Mothers against decapentaplegic homolog 4 (SMAD4), Homo sapiens (entries 1 to 257 of 515)

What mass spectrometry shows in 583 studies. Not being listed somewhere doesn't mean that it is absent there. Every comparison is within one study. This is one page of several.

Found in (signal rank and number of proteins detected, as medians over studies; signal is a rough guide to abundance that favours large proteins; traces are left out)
SEM cells | no. 900 of 8100 (1 study)
telencephalic organoids | no. 950 of 5900 (1 study)
embryoid bodies | no. 1200 of 7200 (1 study)
neural progenitor cells | no. 1200 of 7300 (3 studies, 1200 to 2300)
NCI-H660 cells | no. 1500 of 9500 (1 study)
D283 Med cells | no. 1500 of 9600 (1 study)
soleus muscle | no. 1200 of 5800 (1 study)
Ewing sarcoma cells | no. 1400 of 7300 (1 study)
CHME3 cells | no. 1100 of 3800 (1 study)
double-positive cells | no. 1300 of 5800 (1 study)
HEK293T cells (Homo sapiens with Severe acute respiratory syndrome coronavirus 2) | no. 1400 of 5200 (1 study)
ovarian clear cell carcinoma cells | no. 1500 of 6100 (1 study)
T-ALL cells | no. 1700 of 7500 (1 study)
foreskin fibroblasts | no. 1700 of 7200 (1 study)
Ewing sarcoma xenograft tumors (Homo sapiens with Mus musculus) | no. 1500 of 5600 (1 study)
neurons | no. 1600 of 5800 (1 study)
K029A cells | no. 1700 of 6600 (1 study)
iPSC-derived neuronal cells | no. 1800 of 7600 (1 study)
induced pluripotent stem cells | no. 1900 of 7700 (15 studies, middle half 1500 to 2600)
stem cell-derived cerebral organoids | no. 1600 of 5600 (1 study)
medulloblastoma tumor | no. 2100 of 8300 (1 study)
U1 cells (Homo sapiens with Human immunodeficiency virus 1) | no. 1900 of 6400 (1 study)
MD55A3 cells | no. 2100 of 7700 (1 study)
metastatic pancreatic ductal adenocarcinoma tumor | no. 2000 of 7000 (1 study)
lentoid bodies | no. 2300 of 8700 (1 study)
AC16 cells (Homo sapiens with Severe acute respiratory syndrome coronavirus 2) | no. 1600 of 4400 (1 study)
JeKo-1 cells | no. 1800 of 5500 (1 study)
H1792 cells | no. 1300 of 2900 (1 study)
MKL-1 cells (Homo sapiens with Merkel cell polyomavirus) | no. 1500 of 3900 (1 study)
HK-2 cells (Homo sapiens with Severe acute respiratory syndrome coronavirus 2) | no. 1600 of 4300 (1 study)
HL-60 cells | no. 1900 of 5700 (3 studies, 1700 to 2800)
mesangial cells | no. 2100 of 6800 (1 study)
medulloblastoma | no. 2200 of 7700 (2 studies, 2000 to 2400)
H9 embryonic stem cells | no. 1800 of 4600 (1 study)
A673 cells | no. 2100 of 5900 (2 studies, 1900 to 2200)
HFFF2 cells | no. 2200 of 6700 (1 study)
embryonic stem cells | no. 2300 of 7200 (5 studies, 1900 to 3300)
glioma stem cells | no. 2300 of 7000 (3 studies, 2000 to 2900)
neural stem cells | no. 2600 of 8400 (2 studies, 2300 to 2900)
iPSC-derived astrocytes (Homo sapiens with JC polyomavirus) | no. 2400 of 7600 (1 study)
OCI-Ly1 cells | no. 2500 of 7900 (1 study)
293T cells (Homo sapiens with Severe acute respiratory syndrome coronavirus 2) | no. 2500 of 7600 (1 study)
intestinal epithelial cell monolayers | no. 2100 of 5500 (1 study)
hESC-derived organoids | no. 2400 of 7200 (1 study)
293T cells | no. 2500 of 7600 (1 study)
cervical squamous cell carcinoma cells | no. 2300 of 6300 (1 study)
COR-L24 cells | no. 2600 of 8500 (1 study)
SNU-C5 cells (Homo sapiens with Escherichia coli) | no. 2800 of 9100 (1 study)
luminal progenitor cells | no. 2200 of 5800 (1 study)
Merkel cell carcinoma xenograft tumor (Homo sapiens with Mus musculus) | no. 3000 of 11000 (1 study)
SK-N-SH cells (Homo sapiens with Severe acute respiratory syndrome coronavirus 2) | no. 2000 of 4600 (1 study)
RS4;11 cells | no. 2200 of 5800 (1 study)
HaCaT cells | no. 2700 of 8400 (3 studies, 2600 to 5700)
CD34+ hematopoietic stem/progenitor cells | no. 2500 of 7000 (1 study)
dentate gyrus | no. 2100 of 4900 (1 study)
mammary epithelial and breast cancer cell lines | no. 2000 of 4300 (1 study)
SNU-C5 cells | no. 2700 of 8000 (1 study)
iPSC-derived neural cells | no. 2800 of 8300 (1 study)
OCI-AML3 cells | no. 1900 of 4100 (3 studies, 1800 to 2600)
Hs 578T cells | no. 2300 of 5600 (2 studies, 1100 to 3500)
QH cells | no. 1800 of 3500 (1 study)
HLE-B3 cells | no. 2100 of 4600 (1 study)
NALM-6 cells | no. 2800 of 8100 (1 study)
DAOY cells | no. 2600 of 7000 (1 study)
OKF6/TERT1 cells | no. 2000 of 4100 (1 study)
iPSC-derived neurons | no. 2500 of 6800 (6 studies, 950 to 3700)
1321N1 cells | no. 3200 of 11000 (1 study)
LS180 cells | no. 3200 of 11000 (1 study)
iPS cells | no. 2000 of 4300 (3 studies, 1900 to 4500)
PLB-985 cells | no. 2400 of 5900 (1 study)
MM.1S cells | no. 2500 of 6400 (6 studies, 2300 to 3300)
cerebral organoids | no. 2600 of 6800 (5 studies, 1800 to 3900)
HEK293A cells | no. 2100 of 4400 (1 study)
Huh7 cells (Homo sapiens with MERS coronavirus) | no. 2600 of 6900 (1 study)
NCI-H23 cells | no. 2500 of 6100 (2 studies, 2400 to 2500)
U937 cells | no. 2400 of 5800 (5 studies, 1200 to 2900)
pluripotent stem cells | no. 2400 of 5600 (1 study)
LX-2 cells | no. 2700 of 7300 (2 studies, 1900 to 3600)
fibroblasts (Homo sapiens with Murine respirovirus) | no. 2700 of 7300 (1 study)
pericytes | no. 2600 of 6500 (1 study)
RPE1 cells | no. 2100 of 4200 (2 studies, 2000 to 2200)
hippocampal graft (Homo sapiens with Mus musculus) | no. 2800 of 7600 (1 study)
HEL92.1.7 cells | no. 2500 of 5800 (1 study)
gingival fibroblasts (Homo sapiens with Human alphaherpesvirus 1) | no. 2300 of 5200 (1 study)
PeTa cells | no. 2000 of 3700 (1 study)
SKOV3-IP1 cells | no. 2600 of 6300 (1 study)
GSC456 glioblastoma stem cells | no. 2700 of 7000 (1 study)
skin tumor | no. 2600 of 6500 (1 study)
Huh7 cells (Homo sapiens with SARS coronavirus) | no. 2600 of 6500 (1 study)
pancreatic duct-like organoids | no. 2400 of 5200 (2 studies, 2300 to 2400)
skin fibroblasts | no. 2500 of 5700 (3 studies, 1500 to 2800)
Flp-In 293 cells | no. 2900 of 7700 (1 study)
Huh7 cells (Homo sapiens with Severe acute respiratory syndrome coronavirus 2) | no. 2600 of 5900 (2 studies, 2400 to 2700)
cancer cell lines | no. 2800 of 6900 (2 studies, 1500 to 4000)
BLM cells | no. 2900 of 7700 (1 study)
BeWo b30 cells | no. 2100 of 4000 (1 study)
HaCaT cells (Homo sapiens with Human alphaherpesvirus 1) | no. 2500 of 5800 (1 study)
22Rv1 cells | no. 2800 of 7000 (2 studies, 2600 to 3000)
trophectoderm-like cells | no. 3100 of 8600 (1 study)
HEK293 cells | no. 2800 of 7000 (33 studies, middle half 2400 to 3400)
SK-MEL-147 cells | no. 3000 of 8000 (1 study)
colon | no. 2600 of 5800 (2 studies, 1900 to 3200)
SET-2 cells | no. 2600 of 5900 (1 study)
iPSC-derived cardiac cells | no. 2800 of 6800 (1 study)
enteroids | no. 2700 of 6300 (1 study)
lung | no. 3200 of 8800 (3 studies, 2800 to 3400)
ARPE-19 cells | no. 2800 of 6600 (2 studies, 2400 to 3100)
glioblastoma stem cells | no. 2000 of 3400 (1 study)
UT-7 cells | no. 2600 of 5900 (1 study)
HCT116 cells | no. 2600 of 6000 (21 studies, middle half 2200 to 3200)
hTERT RPE-1 cells | no. 3000 of 7800 (2 studies, 3000 to 3100)
meibomian gland carcinoma cells | no. 2100 of 3800 (1 study)
H460 cells | no. 2800 of 6500 (1 study)
pancreatic stellate cells | no. 2200 of 4200 (1 study)
LUHMES cells | no. 2400 of 4700 (2 studies, 2300 to 2400)
UM-UC-3 cells | no. 2500 of 5200 (1 study)
kidney tubular epithelial cells | no. 3300 of 9200 (1 study)
hCMEC/D3 cells | no. 2600 of 5500 (2 studies, 2000 to 3200)
pancreatic islets | no. 2700 of 5800 (2 studies, 2000 to 3400)
A2780 cells | no. 3000 of 7300 (3 studies, 2200 to 3600)
QBI-293 cells | no. 2900 of 7000 (1 study)
bladder cancer cell lines | no. 2500 of 4900 (1 study)
jejunal enteroids | no. 2900 of 6700 (1 study)
T-REx-293 cells | no. 3000 of 7100 (2 studies, 2600 to 3400)
RC-K8 cells | no. 3100 of 7800 (1 study)
IMR-32 cells | no. 2000 of 3200 (1 study)
2102Ep cells | no. 2000 of 3200 (1 study)
synovial fibroblasts | no. 2700 of 6000 (1 study)
LN-229 cells | no. 1900 of 2900 (1 study)
PL-21 cells | no. 2700 of 5700 (1 study)
MAST109 cells | no. 3300 of 8700 (1 study)
HFFF-TERT fibroblasts (Homo sapiens with Vaccinia virus) | no. 3000 of 6900 (2 studies, 2300 to 3600)
differentiated neural progenitor cells | no. 2700 of 5900 (1 study)
AMO-1 cells | no. 2600 of 5300 (1 study)
pluripotent stem cell-derived neurons | no. 2300 of 4100 (1 study)
Huh7 cells | no. 3100 of 7400 (8 studies, middle half 2600 to 3500)
HFFF-TERT fibroblasts | no. 3000 of 6900 (2 studies, 2300 to 3600)
pericytes (Homo sapiens with Human immunodeficiency virus 1 with Severe acute respiratory syndrome coronavirus 2) | no. 2900 of 6500 (1 study)
SH-SY5Y cells | no. 3100 of 7500 (11 studies, middle half 2600 to 3700)
ME-1 cells | no. 2700 of 5800 (1 study)
MDA-MB-231 cells | no. 2700 of 5900 (15 studies, middle half 2400 to 3300)
bone marrow mesenchymal stromal cells | no. 2700 of 5800 (1 study)
HT-1080 cells | no. 3300 of 8200 (3 studies, 2600 to 3800)
Caco-2 cells | no. 3100 of 7400 (1 study)
pericytes (Homo sapiens with Severe acute respiratory syndrome coronavirus 2) | no. 2900 of 6500 (1 study)
iPSC-derived myoblasts | no. 2700 of 5700 (1 study)
A549 cells (Homo sapiens with Simian adenovirus Y25 with Severe acute respiratory syndrome coronavirus 2) | no. 2900 of 6400 (1 study)
MM6 cells | no. 2800 of 5900 (1 study)
kidney tubulointerstitium | no. 3000 of 6800 (1 study)
HEK293 Flp-In cells | no. 3300 of 8400 (1 study)
induced neurons | no. 3200 of 7600 (3 studies, 2500 to 3200)
kidney | no. 2900 of 6400 (1 study)
LP-1 cells | no. 3300 of 8100 (1 study)
LS1034 cells | no. 3200 of 7900 (1 study)
VCaP cells | no. 2900 of 6300 (2 studies, 2200 to 3600)
left ventricle | no. 3000 of 6700 (2 studies, 2500 to 3500)
frontal lobe | no. 2000 of 3000 (1 study)
KCNR cells | no. 3400 of 8700 (1 study)
Calu-3 cells (Homo sapiens with Severe acute respiratory syndrome coronavirus 2) | no. 3100 of 7400 (4 studies, 2400 to 5100)
BT-549 cells | no. 3100 of 7200 (2 studies, 2500 to 3800)
naive pluripotent stem cells | no. 2400 of 4300 (1 study)
naive T cells | no. 2700 of 5400 (1 study)
EOL-1 cells | no. 2800 of 5900 (1 study)
pancreatic neuroendocrine neoplasm | no. 3100 of 7000 (1 study)
Mast97 cells | no. 3400 of 8700 (1 study)
NB4 cells | no. 2900 of 6000 (1 study)
memory T cells | no. 2700 of 5500 (1 study)
pleura | no. 2800 of 5500 (1 study)
WaGa cells (Homo sapiens with Merkel cell polyomavirus) | no. 2400 of 4200 (1 study)
HMC3 cells | no. 3300 of 8200 (1 study)
ML-2 cells | no. 2800 of 5800 (1 study)
HPNE cells | no. 2600 of 4900 (1 study)
KG-1a cells | no. 2900 of 6000 (1 study)
midbrain organoids | no. 3000 of 6300 (1 study)
A431/CCKBR cells | no. 2200 of 3500 (1 study)
PC-3 cells | no. 3200 of 7200 (6 studies, 2700 to 4200)
pancreatic tumor | no. 3400 of 8200 (2 studies, 3200 to 3600)
Caco-2 cells (Homo sapiens with Severe acute respiratory syndrome coronavirus 2) | no. 3200 of 7400 (1 study)
melanoma | no. 3200 of 7400 (2 studies, 2900 to 3600)
KM12C cells | no. 3100 of 6800 (1 study)
Calu-3 cells | no. 3200 of 7400 (1 study)
Mono-Mac-6 cells | no. 2900 of 6000 (1 study)
MEL202 R625G-DEG cells | no. 3400 of 7900 (1 study)
iPSC-derived cardiomyocyte differentiation culture | no. 2500 of 4400 (1 study)
THP-1 cells | no. 3000 of 6100 (6 studies, 2700 to 3700)
mobilized peripheral blood CD34+ cells | no. 3500 of 8300 (1 study)
OCI-AML5 cells | no. 2900 of 5900 (1 study)
cultured adipocytes | no. 3000 of 6000 (1 study)
HEK293T cells | no. 3200 of 6700 (22 studies, middle half 2600 to 4000)
Ramos cells | no. 3200 of 6700 (2 studies, 3100 to 3200)
colorectal cancer organoids | no. 3100 of 6400 (1 study)
HAP1 cells | no. 3300 of 7100 (10 studies, middle half 2800 to 3600)
cortical organoids | no. 3000 of 6100 (1 study)
HFFF2 cells (Homo sapiens with Human betaherpesvirus 5) | no. 3200 of 6800 (1 study)
fibroblasts | no. 3300 of 7000 (4 studies, 1500 to 4000)
brain endothelial cells | no. 3600 of 8500 (1 study)
SK-OV-3 cells | no. 2700 of 4800 (3 studies, 2600 to 3100)
skeletal muscle | no. 2700 of 4900 (2 studies, 2200 to 3300)
KM12SM cells | no. 3200 of 6700 (1 study)
leukemic stem/progenitor cells | no. 3500 of 7800 (1 study)
skin | no. 2900 of 5400 (1 study)
NCI-H1975 cells | no. 3500 of 7900 (1 study)
cancer-associated fibroblasts | no. 3200 of 6700 (2 studies, 2700 to 3800)
OPM-2 cells | no. 3600 of 8100 (1 study)
A549 cells | no. 3300 of 6900 (21 studies, middle half 3000 to 4200)
synovial membrane | no. 3300 of 7000 (1 study)
choroid plexus organoids | no. 3200 of 6300 (1 study)
N/TERT keratinocytes | no. 2700 of 4700 (1 study)
white matter | no. 3300 of 6900 (1 study)
THP-1 cells (Homo sapiens with Semliki Forest virus) | no. 2800 of 4900 (1 study)
VL-17A cells | no. 3100 of 6100 (1 study)
kidney organoids | no. 2600 of 4200 (1 study)
AML cells | no. 3100 of 6000 (3 studies, 2100 to 3400)
iPSC-derived podocytes | no. 2300 of 3400 (1 study)
HT-29 cells | no. 3500 of 7500 (1 study)
A549 cells (Homo sapiens with Influenza A virus) | no. 3700 of 8600 (3 studies, 2900 to 5300)
heart | no. 2700 of 4400 (1 study)
dental pulp stem cells | no. 2700 of 4400 (1 study)
peripheral blood leukocytes | no. 2600 of 4100 (1 study)
C-28/I2 cells | no. 2500 of 3800 (1 study)
HEL cells | no. 3000 of 5500 (1 study)
HSMM-C3 cells | no. 2600 of 4100 (1 study)
OCI-AML2 cells | no. 3200 of 6100 (1 study)
BT-474 cells | no. 3600 of 8000 (2 studies, 2700 to 4600)
KGN cells | no. 2800 of 4600 (2 studies, 2600 to 2900)
low-grade serous ovarian carcinoma cell lines | no. 3000 of 5500 (1 study)
KG-1 cells | no. 3200 of 6000 (1 study)
coronary artery smooth muscle cells | no. 2600 of 4000 (1 study)
mammary xenograft tumor (Homo sapiens with Mus musculus) | no. 3700 of 8100 (1 study)
prefrontal cortex | no. 3800 of 8500 (1 study)
induced hepatocytes | no. 3200 of 5900 (1 study)
NT2-D1 cells | no. 2900 of 4800 (1 study)
Jurkat cells | no. 3500 of 7100 (10 studies, middle half 2800 to 4000)
A-498 cells | no. 3600 of 7400 (1 study)
retinal pigment epithelium | no. 3500 of 7100 (1 study)
OVSAHO cells | no. 2900 of 5000 (1 study)
EBC-1 cells | no. 3500 of 7100 (1 study)
U2OS cells | no. 3600 of 7400 (9 studies, middle half 3000 to 3900)
hepatocytes | no. 2700 of 4100 (1 study)
MCF10A cells | no. 3800 of 8300 (2 studies, 2200 to 5400)
TT cells | no. 3800 of 8100 (1 study)
liver endothelial cells | no. 3800 of 8400 (1 study)
tumor | no. 3300 of 6200 (1 study)
dermal fibroblasts | no. 3300 of 6100 (4 studies, 3100 to 3400)
colorectal tumor | no. 4200 of 10000 (1 study)
coronary artery endothelial cells | no. 2900 of 4800 (2 studies, 2800 to 3000)
T24 cells | no. 3700 of 7700 (2 studies, 2100 to 5400)
A549-ACE2 cells (Homo sapiens with Severe acute respiratory syndrome-related coronavirus) | no. 3200 of 5700 (1 study)
RPMI-8226 cells | no. 3300 of 6200 (2 studies, 2500 to 4200)
iPSC-derived retinal pigment epithelium | no. 3700 of 7600 (1 study)
jejunal enterocytes | no. 3300 of 6200 (1 study)
A375 cells | no. 3300 of 6200 (8 studies, middle half 2500 to 3800)
K562 cells | no. 3500 of 6900 (16 studies, middle half 2900 to 4100)
SK-MEL-2 cells | no. 3400 of 6600 (1 study)
mesenchymal stem cells | no. 3500 of 6900 (2 studies, 2700 to 4400)
patient-derived tumoroids | no. 3500 of 6600 (1 study)
SUM159PT cells | no. 3400 of 6200 (2 studies, 3100 to 3600)